Title: Ercc3 (General transcription and DNA repair factor IIH helicase/translocase subunit XPB), Rattus norvegicus

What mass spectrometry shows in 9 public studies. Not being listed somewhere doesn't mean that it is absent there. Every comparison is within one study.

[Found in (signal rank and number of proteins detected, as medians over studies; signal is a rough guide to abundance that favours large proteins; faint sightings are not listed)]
- R28 cells — no. 2000 of 4200 (1 study)
- INS-1 832/13 cells — no. 2100 of 3200 (1 study)
- testis — no. 2100 of 3100 (3 studies, 1900 to 3800)
- heart primordium — no. 3300 of 7200 (1 study)
- primitive heart tube — no. 3600 of 7100 (1 study)
- neurointermediate lobe of pituitary — no. 4000 of 7000 (1 study)
- INS-1E cells — no. 5500 of 10000 (1 study)

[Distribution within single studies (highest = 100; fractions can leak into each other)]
- fractions of INS-1E cells: nucleus 100, membranes 69, whole 30, cytoplasm 6

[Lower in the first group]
- iE-DAP with CDX vs iE-DAP alone, in rat alveolar macrophage NR8383 cells: 2.3-fold (n=4)

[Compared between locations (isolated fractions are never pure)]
- cytoplasm vs total lysate, in Rattus norvegicus INS-1E cells: 5.8-fold lower (n=3)
- membrane fraction vs total lysate, in Rattus norvegicus INS-1E cells: 1.8-fold higher (n=3)
- nucleus vs total lysate, in Rattus norvegicus INS-1E cells: 3.1-fold higher (n=3)